# Chlorocebus sabaeus SH3 domain containing GRB2 like, endophilin B1 (SH3GLB1)

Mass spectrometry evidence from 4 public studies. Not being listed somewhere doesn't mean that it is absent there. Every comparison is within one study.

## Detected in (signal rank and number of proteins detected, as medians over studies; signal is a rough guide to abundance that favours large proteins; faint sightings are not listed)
* Vero E6 cells	#1100 of 5100 (2 studies, 680 to 1400)
* COS-7 cells	#1900 of 7900 (1 study)
* Vero E6 cells (Chlorocebus sabaeus with Severe acute respiratory syndrome coronavirus 2)	#1500 of 4400 (3 studies, 550 to 1500)